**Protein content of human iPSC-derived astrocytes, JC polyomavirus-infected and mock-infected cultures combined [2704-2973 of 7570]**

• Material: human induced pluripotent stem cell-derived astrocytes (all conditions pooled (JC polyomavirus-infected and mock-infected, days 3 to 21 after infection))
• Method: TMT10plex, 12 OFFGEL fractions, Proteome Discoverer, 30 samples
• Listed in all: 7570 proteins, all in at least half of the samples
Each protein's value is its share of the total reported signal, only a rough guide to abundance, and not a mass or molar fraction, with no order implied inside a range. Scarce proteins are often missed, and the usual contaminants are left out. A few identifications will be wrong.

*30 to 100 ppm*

| gene | description | organism |
| --- | --- | --- |
| AAMP | Angio-associated migratory cell protein | Homo sapiens |
| ABCB7 | Iron-sulfur clusters transporter ABCB7, mitochondrial | Homo sapiens |
| ACSS1 | Acetyl-coenzyme A synthetase 2-like, mitochondrial | Homo sapiens |
| ACSS3 | Propionate--CoA ligase | Homo sapiens |
| ADAMTS15 | A disintegrin and metalloproteinase with thrombospondin motifs 15 | Homo sapiens |
| AHCTF1 | Protein ELYS | Homo sapiens |
| ANAPC7 | Anaphase-promoting complex subunit 7 | Homo sapiens |
| ANK1 | Ankyrin-1 | Homo sapiens |
| AP2S1 | AP complex subunit sigma | Homo sapiens |
| AQR | RNA helicase aquarius | Homo sapiens |
| ARHGAP18 | Rho GTPase-activating protein 18 | Homo sapiens |
| ARIH1 | E3 ubiquitin-protein ligase ARIH1 | Homo sapiens |
| ARMCX1 | Armadillo repeat-containing X-linked protein 1 | Homo sapiens |
| ARPC3 | Actin-related protein 2/3 complex subunit 3 | Homo sapiens |
| ARSB | Arylsulfatase B | Homo sapiens |
| AS3MT | Arsenite methyltransferase | Homo sapiens |
| ASAP1 | Arf-GAP with SH3 domain, ANK repeat and PH domain-containing protein 1 | Homo sapiens |
| ATAT1 | Alpha-tubulin N-acetyltransferase 1 | Homo sapiens |
| ATG16L1 | Autophagy-related protein 16-1 | Homo sapiens |
| ATG3 | Ubiquitin-like-conjugating enzyme ATG3 | Homo sapiens |
| ATG7 | Ubiquitin-like modifier-activating enzyme ATG7 | Homo sapiens |
| ATM | Serine-protein kinase ATM | Homo sapiens |
| ATP5J2-PTCD1 | ATP5MF-PTCD1 readthrough | Homo sapiens |
| B4GAT1 | Beta-1,4-glucuronyltransferase 1 | Homo sapiens |
| BABAM2 | BRISC and BRCA1-A complex member 2 | Homo sapiens |
| BAG3 | BAG family molecular chaperone regulator 3 | Homo sapiens |
| BIRC6 | Dual E2 ubiquitin-conjugating enzyme/E3 ubiquitin-protein ligase BIRC6 | Homo sapiens |
| BTAF1 | TATA-binding protein-associated factor 172 | Homo sapiens |
| BUD31 | Protein BUD31 homolog | Homo sapiens |
| CA3 | Carbonic anhydrase 3 | Homo sapiens |
| CDC42BPA | Serine/threonine-protein kinase MRCK alpha | Homo sapiens |
| CDH6 | Cadherin-6 | Homo sapiens |
| CDKN2B | Cyclin-dependent kinase 4 inhibitor B | Homo sapiens |
| CDS2 | Phosphatidate cytidylyltransferase 2 | Homo sapiens |
| CEMIP | Cell migration-inducing and hyaluronan-binding protein | Homo sapiens |
| CERS2 | Ceramide synthase 2 | Homo sapiens |
| CHCHD6 | MICOS complex subunit MIC25 | Homo sapiens |
| CHD1 | Chromodomain-helicase-DNA-binding protein 1 | Homo sapiens |
| CISD2 | CDGSH iron-sulfur domain-containing protein 2 | Homo sapiens |
| CIT | Citron Rho-interacting kinase | Homo sapiens |
| CKAP2 | Cytoskeleton-associated protein 2 | Homo sapiens |
| CLCN3 | H(+)/Cl(-) exchange transporter 3 | Homo sapiens |
| CLPTM1 | Putative lipid scramblase CLPTM1 | Homo sapiens |
| CMAS | N-acylneuraminate cytidylyltransferase | Homo sapiens |
| CMTM3 | CKLF-like MARVEL transmembrane domain-containing protein 3 | Homo sapiens |
| CMTR1 | Cap-specific mRNA (nucleoside-2'-O-)-methyltransferase 1 | Homo sapiens |
| CNOT10 | CCR4-NOT transcription complex subunit 10 | Homo sapiens |
| COG2 | Conserved oligomeric Golgi complex subunit 2 | Homo sapiens |
| COG4 | Component of oligomeric Golgi complex 4 | Homo sapiens |
| COG6 | Conserved oligomeric Golgi complex subunit 6 | Homo sapiens |
| COG7 | Conserved oligomeric Golgi complex subunit 7 | Homo sapiens |
| COL12A1 | Collagen alpha-1(XII) chain | Homo sapiens |
| COPS7A | COP9 signalosome complex subunit 7a | Homo sapiens |
| COPZ1 | Coatomer subunit zeta-1 | Homo sapiens |
| CP | Ceruloplasmin | Homo sapiens |
| CPSF3 | Cleavage and polyadenylation specificity factor subunit 3 | Homo sapiens |
| CRELD2 | Protein disulfide isomerase CRELD2 | Homo sapiens |
| CRYZL1 | Quinone oxidoreductase-like protein 1 | Homo sapiens |
| CTBP1 | C-terminal-binding protein 1 | Homo sapiens |
| CTNND2 | Catenin delta-2 | Homo sapiens |
| CUL7 | Cullin-7 | Homo sapiens |
| CWC27 | Spliceosome-associated protein CWC27 homolog | Homo sapiens |
| CYC1 | Cytochrome c1, heme protein, mitochondrial | Homo sapiens |
| CYFIP2 | Cytoplasmic FMR1-interacting protein 2 | Homo sapiens |
| CYP20A1 | Cytochrome P450 20A1 | Homo sapiens |
| DACH1 | Dachshund homolog 1 | Homo sapiens |
| DAP3 | Small ribosomal subunit protein mS29 | Homo sapiens |
| DAPK3 | Death-associated protein kinase 3 | Homo sapiens |
| DCHS1 | Protocadherin-16 | Homo sapiens |
| DCTN6 | Dynactin subunit 6 | Homo sapiens |
| DDX20 | Probable ATP-dependent RNA helicase DDX20 | Homo sapiens |
| DDX50 | ATP-dependent RNA helicase DDX50 | Homo sapiens |
| DHX16 | Pre-mRNA-splicing factor ATP-dependent RNA helicase DHX16 | Homo sapiens |
| DIP2C | Disco-interacting protein 2 homolog C | Homo sapiens |
| DSC2 | Desmocollin-2 | Homo sapiens |
| DVL2 | Segment polarity protein dishevelled homolog DVL-2 | Homo sapiens |
| DVL3 | Segment polarity protein dishevelled homolog DVL-3 | Homo sapiens |
| ECI2 | Enoyl-CoA delta isomerase 2, mitochondrial | Homo sapiens |
| EML2 | Echinoderm microtubule-associated protein-like 2 | Homo sapiens |
| ERI3 | ERI1 exoribonuclease 3 | Homo sapiens |
| ERLEC1 | Endoplasmic reticulum lectin 1 | Homo sapiens |
| ETFDH | Electron transfer flavoprotein-ubiquinone oxidoreductase, mitochondrial | Homo sapiens |
| FAF1 | FAS-associated factor 1 | Homo sapiens |
| FAF2 | FAS-associated factor 2 | Homo sapiens |
| FAM234A | Protein FAM234A | Homo sapiens |
| FIBP | Acidic fibroblast growth factor intracellular-binding protein | Homo sapiens |
| FOCAD | Focadhesin | Homo sapiens |
| GAB1 | GRB2-associated-binding protein 1 | Homo sapiens |
| GCLC | Glutamate--cysteine ligase catalytic subunit | Homo sapiens |
| GFUS | GDP-L-fucose synthase | Homo sapiens |
| GGA2 | ADP-ribosylation factor-binding protein GGA2 | Homo sapiens |
| GGPS1 | Geranylgeranyl pyrophosphate synthase | Homo sapiens |
| GLMN | Glomulin | Homo sapiens |
| GNPAT | Dihydroxyacetone phosphate acyltransferase | Homo sapiens |
| GOLM2 | Protein GOLM2 | Homo sapiens |
| GPC6 | Glypican-6 | Homo sapiens |
| GPR107 | G protein-coupled receptor 107, isoform CRA_c | Homo sapiens |
| GPT2 | Alanine aminotransferase 2 | Homo sapiens |
| GSTA4 | Glutathione S-transferase A4 | Homo sapiens |
| H1-3 | Histone H1.3 | Homo sapiens |
| HEBP1 | Heme-binding protein 1 | Homo sapiens |
| HYPK | Huntingtin-interacting protein K | Homo sapiens |
| IFIT3 | Interferon-induced protein with tetratricopeptide repeats 3 | Homo sapiens |
| IFT140 | Intraflagellar transport protein 140 homolog | Homo sapiens |
| IFT27 | Intraflagellar transport protein 27 homolog | Homo sapiens |
| IGSF3 | Immunoglobulin superfamily member 3 | Homo sapiens |
| INTS13 | Integrator complex subunit 13 | Homo sapiens |
| IRS1 | Insulin receptor substrate 1 | Homo sapiens |
| ISOC1 | Isochorismatase domain-containing protein 1 | Homo sapiens |
| IVL | Involucrin | Homo sapiens |
| Jvgp6 | Small t antigen | JC polyomavirus |
| KCTD10 | BTB/POZ domain-containing adapter for CUL3-mediated RhoA degradation protein 3 | Homo sapiens |
| KCTD12 | BTB/POZ domain-containing protein KCTD12 | Homo sapiens |
| KDELR2 | ER lumen protein-retaining receptor 2 | Homo sapiens |
| KDM1A | Lysine-specific histone demethylase | Homo sapiens |
| KIF3B | Kinesin-like protein KIF3B | Homo sapiens |
| KLC4 | Kinesin light chain 4 | Homo sapiens |
| KLHL4 | Kelch-like protein 4 | Homo sapiens |
| KPNA1 | Importin subunit alpha-5 | Homo sapiens |
| KPNA3 | Importin subunit alpha-4 | Homo sapiens |
| LACTB2 | Endoribonuclease LACTB2 | Homo sapiens |
| LDAH | Lipid droplet-associated hydrolase | Homo sapiens |
| LEMD3 | Inner nuclear membrane protein Man1 | Homo sapiens |
| LIG1 | DNA ligase 1 | Homo sapiens |
| LPCAT2 | Lysophosphatidylcholine acyltransferase 2 | Homo sapiens |
| LRRC4B | Leucine-rich repeat-containing protein 4B | Homo sapiens |
| LSM7 | U6 snRNA-associated Sm-like protein LSm7 | Homo sapiens |
| LUC7L | Putative RNA-binding protein Luc7-like 1 | Homo sapiens |
| MBD3 | Methyl-CpG binding domain protein 3, isoform CRA_b | Homo sapiens |
| MCRIP1 | Mapk-regulated corepressor-interacting protein 1 | Homo sapiens |
| MECP2 | Methyl-CpG-binding protein 2 | Homo sapiens |
| MEMO1 | Protein MEMO1 | Homo sapiens |
| MFGE8 | Lactadherin | Homo sapiens |
| MLLT11 | Protein AF1q | Homo sapiens |
| MOB4 | MOB-like protein phocein | Homo sapiens |
| MRPL11 | Large ribosomal subunit protein uL11m | Homo sapiens |
| MRPL37 | Large ribosomal subunit protein mL37 | Homo sapiens |
| MRPS9 | Small ribosomal subunit protein uS9m | Homo sapiens |
| MRTFB | Myocardin-related transcription factor B | Homo sapiens |
| MSRA | Mitochondrial peptide methionine sulfoxide reductase | Homo sapiens |
| MTHFD2 | Bifunctional methylenetetrahydrofolate dehydrogenase/cyclohydrolase, mitochondrial | Homo sapiens |
| MUCL1 | Mucin-like protein 1 | Homo sapiens |
| NBEA | Neurobeachin | Homo sapiens |
| NCAM1 | Neural cell adhesion molecule 1 | Homo sapiens |
| NCBP2 | Nuclear cap-binding protein subunit 2 | Homo sapiens |
| NDUFA13 | NADH dehydrogenase [ubiquinone] 1 alpha subcomplex subunit 13 | Homo sapiens |
| NDUFA8 | NADH dehydrogenase [ubiquinone] 1 alpha subcomplex subunit 8 | Homo sapiens |
| NDUFA9 | NADH dehydrogenase [ubiquinone] 1 alpha subcomplex subunit 9, mitochondrial | Homo sapiens |
| NDUFV3 | NADH dehydrogenase [ubiquinone] flavoprotein 3, mitochondrial | Homo sapiens |
| NIF3L1 | NIF3-like protein 1 | Homo sapiens |
| NIFK | MKI67 FHA domain-interacting nucleolar phosphoprotein | Homo sapiens |
| NIPBL | Nipped-B protein | Homo sapiens |
| NISCH | Nischarin | Homo sapiens |
| NOL9 | Polynucleotide 5'-hydroxyl-kinase NOL9 | Homo sapiens |
| NOTCH2 | Neurogenic locus notch homolog protein 2 | Homo sapiens |
| NRBP2 | Nuclear receptor-binding protein 2 | Homo sapiens |
| NT5C | 5'(3')-deoxyribonucleotidase, cytosolic type | Homo sapiens |
| NUDCD1 | NudC domain-containing protein 1 | Homo sapiens |
| NUDT16 | U8 snoRNA-decapping enzyme | Homo sapiens |
| NUF2 | Kinetochore protein Nuf2 | Homo sapiens |
| NXF1 | Nuclear RNA export factor 1 | Homo sapiens |
| OARD1 | ADP-ribose glycohydrolase OARD1 | Homo sapiens |
| ODR4 | Protein odr-4 homolog | Homo sapiens |
| OGFR | Opioid growth factor receptor | Homo sapiens |
| OSBPL8 | Oxysterol-binding protein-related protein 8 | Homo sapiens |
| OSBPL9 | Oxysterol-binding protein-related protein 9 | Homo sapiens |
| PARD3 | Partitioning defective 3 homolog | Homo sapiens |
| PARP9 | Protein mono-ADP-ribosyltransferase PARP9 | Homo sapiens |
| PAXX | Protein PAXX | Homo sapiens |
| PCBD1 | Pterin-4-alpha-carbinolamine dehydratase | Homo sapiens |
| PDPK1 | 3-phosphoinositide-dependent protein kinase 1 | Homo sapiens |
| PDPR | Pyruvate dehydrogenase phosphatase regulatory subunit, mitochondrial | Homo sapiens |
| PI15 | Peptidase inhibitor 15 | Homo sapiens |
| PKN1 | Serine/threonine-protein kinase N1 | Homo sapiens |
| PMPCB | Mitochondrial-processing peptidase subunit beta | Homo sapiens |
| POGLUT2 | Protein O-glucosyltransferase 2 | Homo sapiens |
| POLR2E | DNA-directed RNA polymerases I, II, and III subunit RPABC1 | Homo sapiens |
| PPFIBP1 | Liprin-beta-1 | Homo sapiens |
| PPIL4 | Peptidyl-prolyl cis-trans isomerase-like 4 | Homo sapiens |
| PPP2CA | Serine/threonine-protein phosphatase 2A catalytic subunit alpha isoform | Homo sapiens |
| PPP2R5C | Serine/threonine-protein phosphatase 2A 56 kDa regulatory subunit gamma isoform | Homo sapiens |
| PPP3R1 | Calcineurin subunit B type 1 | Homo sapiens |
| PRPSAP1 | Phosphoribosyl pyrophosphate synthase-associated protein 1 | Homo sapiens |
| PSMB8 | Proteasome subunit beta type-8 | Homo sapiens |
| PSMG1 | Proteasome assembly chaperone 1 | Homo sapiens |
| PTDSS1 | Phosphatidylserine synthase 1 | Homo sapiens |
| PTPRZ1 | Protein-tyrosine-phosphatase | Homo sapiens |
| PWP1 | Periodic tryptophan protein 1 homolog | Homo sapiens |
| RAB4A | Ras-related protein Rab-4A | Homo sapiens |
| RAB5B | Ras-related protein Rab-5B | Homo sapiens |
| RABL3 | Rab-like protein 3 | Homo sapiens |
| RACGAP1 | Rac GTPase-activating protein 1 | Homo sapiens |
| RAP2A | Ras-related protein Rap-2a | Homo sapiens |
| RBBP6 | E3 ubiquitin-protein ligase RBBP6 | Homo sapiens |
| RBM34 | RNA-binding protein 34 | Homo sapiens |
| RBSN | Rabenosyn-5 | Homo sapiens |
| RELA | Transcription factor p65 | Homo sapiens |
| RFC1 | Replication factor C subunit 1 | Homo sapiens |
| RHOT1 | Mitochondrial Rho GTPase 1 | Homo sapiens |
| RMDN1 | Regulator of microtubule dynamics protein 1 | Homo sapiens |
| RPL36AL | Ribosomal protein eL42-like | Homo sapiens |
| RRM2B | Ribonucleoside-diphosphate reductase subunit M2 B | Homo sapiens |
| SDK1 | Protein sidekick-1 | Homo sapiens |
| SDSL | Serine dehydratase-like | Homo sapiens |
| SETD3 | Actin-histidine N-methyltransferase | Homo sapiens |
| SHC1 | SHC-transforming protein 1 | Homo sapiens |
| SLC1A3 | Excitatory amino acid transporter 1 | Homo sapiens |
| SLC25A12 | Electrogenic aspartate/glutamate antiporter SLC25A12, mitochondrial | Homo sapiens |
| SLC2A1 | Solute carrier family 2, facilitated glucose transporter member 1 | Homo sapiens |
| SLC35B2 | Adenosine 3'-phospho 5'-phosphosulfate transporter 1 | Homo sapiens |
| SLC39A10 | Zinc transporter ZIP10 | Homo sapiens |
| SLC39A7 | Zinc transporter SLC39A7 | Homo sapiens |
| SLIT2 | Slit homolog 2 protein | Homo sapiens |
| SMAD2 | Mothers against decapentaplegic homolog 2 | Homo sapiens |
| SNAP23 | Synaptosomal-associated protein 23 | Homo sapiens |
| SQLE | Squalene monooxygenase | Homo sapiens |
| SRR | Serine racemase | Homo sapiens |
| STAT6 | Signal transducer and activator of transcription | Homo sapiens |
| STK33 | Serine/threonine-protein kinase 33 | Homo sapiens |
| STK4 | Serine/threonine-protein kinase 4 | Homo sapiens |
| STRN3 | Striatin-3 | Homo sapiens |
| STX18 | Syntaxin-18 | Homo sapiens |
| SUB1 | Activated RNA polymerase II transcriptional coactivator p15 | Homo sapiens |
| TATDN1 | Deoxyribonuclease TATDN1 | Homo sapiens |
| TAX1BP3 | Tax1-binding protein 3 | Homo sapiens |
| TBC1D13 | TBC1 domain family member 13 | Homo sapiens |
| TCEAL4 | Transcription elongation factor A protein-like 4 | Homo sapiens |
| TCEB3 | Elongin-A | Homo sapiens |
| TIMM50 | Mitochondrial import inner membrane translocase subunit TIM50 | Homo sapiens |
| TMED4 | Transmembrane emp24 domain-containing protein 4 | Homo sapiens |
| TMF1 | TATA element modulatory factor | Homo sapiens |
| TMX2 | Thioredoxin-related transmembrane protein 2 | Homo sapiens |
| TOMM40 | Mitochondrial import receptor subunit TOM40 homolog | Homo sapiens |
| TPM2 | Tropomyosin beta chain | Homo sapiens |
| TRA2A | Transformer-2 protein homolog alpha | Homo sapiens |
| TRIM16 | Tripartite motif-containing protein 16 | Homo sapiens |
| TRIM21 | E3 ubiquitin-protein ligase TRIM21 | Homo sapiens |
| TSC2 | Tuberin | Homo sapiens |
| TTC27 | Tetratricopeptide repeat protein 27 | Homo sapiens |
| UACA | Uveal autoantigen with coiled-coil domains and ankyrin repeats | Homo sapiens |
| UAP1L1 | UDP-N-acetylhexosamine pyrophosphorylase-like protein 1 | Homo sapiens |
| UBASH3B | Ubiquitin-associated and SH3 domain-containing protein B | Homo sapiens |
| UBE2E1 | Ubiquitin-conjugating enzyme E2 E1 | Homo sapiens |
| UBE4A | Ubiquitin conjugation factor E4 A | Homo sapiens |
| UBR7 | Putative E3 ubiquitin-protein ligase UBR7 | Homo sapiens |
| UEVLD | Ubiquitin-conjugating enzyme E2 variant 3 | Homo sapiens |
| UPF2 | Regulator of nonsense transcripts 2 | Homo sapiens |
| UROD | Uroporphyrinogen decarboxylase | Homo sapiens |
| UTP11 | Probable U3 small nucleolar RNA-associated protein 11 | Homo sapiens |
| UTP14A | U3 small nucleolar RNA-associated protein 14 homolog A | Homo sapiens |
| UTP15 | U3 small nucleolar RNA-associated protein 15 homolog | Homo sapiens |
| UTP6 | U3 small nucleolar RNA-associated protein 6 homolog | Homo sapiens |
| VPS18 | Vacuolar protein sorting-associated protein 18 homolog | Homo sapiens |
| VPS33B | Vacuolar protein sorting-associated protein 33B | Homo sapiens |
| VPS50 | Syndetin | Homo sapiens |
| WASL | Actin nucleation-promoting factor WASL | Homo sapiens |
| WBP2 | WW domain-binding protein 2 | Homo sapiens |
| WDFY3 | WD repeat and FYVE domain-containing protein 3 | Homo sapiens |
| WDHD1 | WD repeat and HMG-box DNA-binding protein 1 | Homo sapiens |
| WDR37 | WD repeat-containing protein 37 | Homo sapiens |
| WDR45B | WD repeat domain phosphoinositide-interacting protein 3 | Homo sapiens |
| WDR48 | WD repeat-containing protein 48 | Homo sapiens |
| WDR77 | Methylosome protein WDR77 | Homo sapiens |
| XPO4 | Exportin-4 | Homo sapiens |
| XPR1 | Solute carrier family 53 member 1 | Homo sapiens |
| YY1 | Transcriptional repressor protein YY1 | Homo sapiens |
| ZHX2 | Zinc fingers and homeoboxes protein 2 | Homo sapiens |
| ZNF622 | Cytoplasmic 60S subunit biogenesis factor ZNF622 | Homo sapiens |
| ZNF714 | Zinc finger protein 714 | Homo sapiens |
| ZW10 | Centromere/kinetochore protein zw10 homolog | Homo sapiens |